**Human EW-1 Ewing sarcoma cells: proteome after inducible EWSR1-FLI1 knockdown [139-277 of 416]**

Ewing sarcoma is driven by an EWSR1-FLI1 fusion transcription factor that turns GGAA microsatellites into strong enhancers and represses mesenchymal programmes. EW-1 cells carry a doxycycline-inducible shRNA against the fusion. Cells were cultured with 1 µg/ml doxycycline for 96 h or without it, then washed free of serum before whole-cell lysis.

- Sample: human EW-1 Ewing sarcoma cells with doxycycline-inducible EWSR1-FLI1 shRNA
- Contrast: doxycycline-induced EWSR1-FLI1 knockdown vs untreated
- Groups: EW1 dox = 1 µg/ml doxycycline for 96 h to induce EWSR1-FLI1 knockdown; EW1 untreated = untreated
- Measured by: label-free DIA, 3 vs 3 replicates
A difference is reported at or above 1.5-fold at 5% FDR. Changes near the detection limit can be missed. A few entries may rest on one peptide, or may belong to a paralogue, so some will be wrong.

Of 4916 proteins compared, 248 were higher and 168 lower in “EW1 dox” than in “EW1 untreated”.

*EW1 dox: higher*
gene	accession	factor	replicates agreeing
EDIL3	O43854	2×	3/3
TRAPPC9	Q96Q05	2×	3/3
ZYX	Q15942	2×	3/3
HIBADH	P31937	2×	3/3
TIMELESS	Q9UNS1	2×	3/3
NIPSNAP1	Q9BPW8	2×	3/3
PTGR3	Q8N4Q0	2×	3/3
DES	P17661	2×	3/3
CD276	Q5ZPR3	2×	3/3
SERPINH1	P50454	2×	3/3
MAP1LC3A	Q9H492	1.9×	3/3
AK4	P27144	1.9×	3/3
MT-CO3	P00414	1.9×	3/3
TMEM165	Q9HC07	1.9×	3/3
CCDC158	Q5M9N0	1.9×	3/3
STOM	P27105	1.9×	3/3
VIM	P08670	1.9×	3/3
BCAT2	O15382	1.9×	3/3
LPP	Q93052	1.9×	3/3
AGPAT3	Q9NRZ7	1.9×	3/3
ANPEP	P15144	1.9×	3/3
ITM2A	O43736	1.9×	3/3
EFNB1	P98172	1.9×	3/3
CAP2	P40123	1.9×	3/3
ALDH2	P05091	1.9×	3/3
ECH1	Q13011	1.9×	3/3
PRCP	P42785	1.8×	3/3
LYPLAL1	Q5VWZ2	1.8×	3/3
GBP2	P32456	1.8×	3/3
LAMP2	P13473	1.8×	3/3
DPP7	Q9UHL4	1.8×	3/3
DLST	P36957	1.8×	3/3
SLC38A2	Q96QD8	1.8×	3/3
TES	Q9UGI8	1.8×	3/3
ABAT	P80404	1.8×	3/3
SELENBP1	Q13228	1.8×	3/3
TNFAIP8	O95379	1.8×	3/3
OXCT1	P55809	1.8×	3/3
HEXB	P07686	1.8×	3/3
HLA-B	P01889	1.8×	3/3
SLC20A2	Q08357	1.8×	3/3
GLS	O94925	1.8×	3/3
ARHGAP31	Q2M1Z3	1.8×	3/3
RTL8C	A6ZKI3	1.8×	3/3
NAAA	Q02083	1.8×	3/3
PLBD2	Q8NHP8	1.8×	3/3
ATP2B3	Q16720	1.8×	3/3
GSTZ1	O43708	1.8×	3/3
XPO6	Q96QU8	1.8×	3/3
NFIA	Q12857	1.8×	3/3
GLUD1	P00367	1.8×	3/3
SLC35F6	Q8N357	1.8×	3/3
SLC39A7	Q92504	1.7×	3/3
ISOC2	Q96AB3	1.7×	3/3
ATP1B1	P05026	1.7×	3/3
MYADM	Q96S97	1.7×	3/3
CNN3	Q15417	1.7×	3/3
GFM2	Q969S9	1.7×	3/3
CPT1A	P50416	1.7×	3/3
TGOLN2	O43493	1.7×	3/3
TMEM43	Q9BTV4	1.7×	3/3
FBLN1	P23142	1.7×	3/3
MAN2A1	Q16706	1.7×	3/3
TST	Q16762	1.7×	3/3
DUOX1	Q9NRD9	1.7×	3/3
EML1	O00423	1.7×	3/3
ANXA2	P07355	1.7×	3/3
UBA52	P62987	1.7×	3/3
SCN7A	Q01118	1.7×	3/3
ZFYVE1	Q9HBF4	1.7×	3/3

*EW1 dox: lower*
gene	accession	factor	replicates agreeing
CERT1	Q9Y5P4	1.7×	3/3
SERF2	P84101	1.7×	3/3
PBK	Q96KB5	1.7×	3/3
TERF2	Q15554	1.7×	3/3
GSTM4	Q03013	1.7×	3/3
VHL	P40337	1.7×	3/3
CDCA5	Q96FF9	1.7×	3/3
SCD	O00767	1.7×	3/3
HELLS	Q9NRZ9	1.7×	3/3
IL1RAP	Q9NPH3	1.7×	3/3
VPS18	Q9P253	1.7×	3/3
PALB2	Q86YC2	1.7×	3/3
VPS26A	O75436	1.7×	3/3
CDC42EP1	Q00587	1.7×	3/3
MAGI3	Q5TCQ9	1.7×	3/3
UBE2T	Q9NPD8	1.7×	3/3
MKI67	P46013	1.7×	3/3
POU3F2	P20265	1.7×	3/3
NHSL3	Q9P206	1.7×	3/3
TBC1D23	Q9NUY8	1.7×	3/3
TXNDC5	Q8NBS9	1.7×	3/3
FCGRT	P55899	1.7×	3/3
TNRC6B	Q9UPQ9	1.7×	3/3
BAZ1A	Q9NRL2	1.7×	3/3
ARHGEF1	Q92888	1.6×	3/3
POP1	Q99575	1.6×	3/3
NSD2	O96028	1.6×	3/3
IPO5	O00410	1.6×	3/3
H1-4	P10412	1.6×	3/3
ZFYVE16	Q7Z3T8	1.6×	3/3
PARD6B	Q9BYG5	1.6×	3/3
PFDN4	Q9NQP4	1.6×	3/3
PHF3	Q92576	1.6×	3/3
POU2F1	P14859	1.6×	3/3
ORC3	Q9UBD5	1.6×	3/3
CWC27	Q6UX04	1.6×	3/3
ZNF706	Q9Y5V0	1.6×	3/3
H2AC21	Q8IUE6	1.6×	3/3
KHSRP	Q92945	1.6×	3/3
KEAP1	Q14145	1.6×	3/3
ENY2	Q9NPA8	1.6×	3/3
H1-5	P16401	1.6×	3/3
EZH2	Q15910	1.6×	3/3
EXOC1	Q9NV70	1.6×	3/3
TBL3	Q12788	1.6×	3/3
CYP4F22	Q6NT55	1.6×	3/3
SP1	P08047	1.6×	3/3
PHIP	Q8WWQ0	1.6×	3/3
PLK1	P53350	1.6×	3/3
CACUL1	Q86Y37	1.6×	3/3
KDM1A	O60341	1.6×	3/3
H3C15	Q71DI3	1.6×	3/3
URB1	O60287	1.6×	3/3
KIFC1	Q9BW19	1.6×	3/3
NUFIP2	Q7Z417	1.6×	3/3
NCAPD2	Q15021	1.6×	3/3
HPDL	Q96IR7	1.6×	3/3
MPG	P29372	1.6×	3/3
MPHOSPH10	O00566	1.6×	3/3
KNTC1	P50748	1.6×	3/3
CCNY	Q8ND76	1.6×	3/3
VANGL1	Q8TAA9	1.6×	3/3
INF2	Q27J81	1.6×	3/3
PXMP2	Q9NR77	1.6×	3/3
CAMK4	Q16566	1.6×	3/3
TRIM4	Q9C037	1.6×	3/3
UBE2S	Q16763	1.6×	3/3
SPG21	Q9NZD8	1.6×	3/3
HGH1	Q9BTY7	1.6×	3/3